Title: Dcp-1, Caspase-1, Drosophila melanogaster [O02002]

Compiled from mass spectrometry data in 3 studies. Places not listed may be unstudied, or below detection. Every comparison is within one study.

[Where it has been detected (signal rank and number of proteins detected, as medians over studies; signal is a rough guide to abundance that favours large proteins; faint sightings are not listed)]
larva [#620 of 5000 (1 study)]
prepupa [#1600 of 6900 (1 study)]
preblastoderm embryo extract [#1100 of 2500 (1 study)]

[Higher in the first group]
P. entomophila infection (6 h) vs uninfected [dissected guts of adult male Drosophila melanogaster]: 1.5x (n=5)